**VIT_01s0010g02900 Proteasome subunit beta type in Vitis vinifera**

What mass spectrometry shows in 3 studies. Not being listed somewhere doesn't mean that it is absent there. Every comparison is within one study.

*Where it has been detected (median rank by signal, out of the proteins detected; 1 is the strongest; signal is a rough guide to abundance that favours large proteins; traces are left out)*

• leaf petiole  rank 170 of 3900 (1 study)
• leaf petiole (Vitis vinifera with Grapevine red blotch virus)  rank 220 of 4000 (1 study)
• berry skin (Vitis vinifera with Vitis labrusca)  rank 230 of 820 (1 study)
• leaf  rank 440 of 2900 (1 study)
• leaf (Vitis vinifera with Grapevine red blotch virus)  rank 470 of 3000 (1 study)
• berry skin (Vitis vinifera with Vitis berlandieri with Vitis riparia)  rank 280 of 1000 (1 study)
• berry skin  rank 280 of 1000 (1 study)
• young leaf (Vitis vinifera with Grapevine red blotch virus)  rank 470 of 2400 (1 study)
• young leaf  rank 520 of 2400 (1 study)
• berry mesocarp  rank 420 of 1400 (1 study)